**Chlorocebus sabaeus OCLN (Occludin) [A0A0D9RT63]**

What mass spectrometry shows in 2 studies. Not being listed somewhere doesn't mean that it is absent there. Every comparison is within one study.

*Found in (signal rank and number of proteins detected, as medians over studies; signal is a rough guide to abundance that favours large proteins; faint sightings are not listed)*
Vero E6 cells (Chlorocebus sabaeus with Severe acute respiratory syndrome coronavirus 2)	#3100 of 6100 (1 study)
Vero E6 cells	#3500 of 6100 (1 study)
COS-7 cells	#4000 of 7900 (1 study)